**Caenorhabditis elegans C50B6.7 – Alpha-amylase [P91982]**

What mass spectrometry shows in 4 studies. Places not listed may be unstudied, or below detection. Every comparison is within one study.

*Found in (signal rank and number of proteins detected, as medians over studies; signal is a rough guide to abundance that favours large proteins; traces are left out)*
- intestine [rank 630 of 1800 (1 study)]
- young adult [rank 2900 of 5200 (2 studies, 2500 to 3300)]

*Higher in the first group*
- UV-B (60 mJ/cm2, 6 h) vs mock treatment, in whole L1 larvae of Caenorhabditis elegans (wild type N2): 2.8× (n=5)

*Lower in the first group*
- cisplatin (300 ug/ml, 6 h) vs untreated, in sek-1 mutants, in 1-day-old adult Caenorhabditis elegans sek-1 mutant worms: 1.8× (n=4)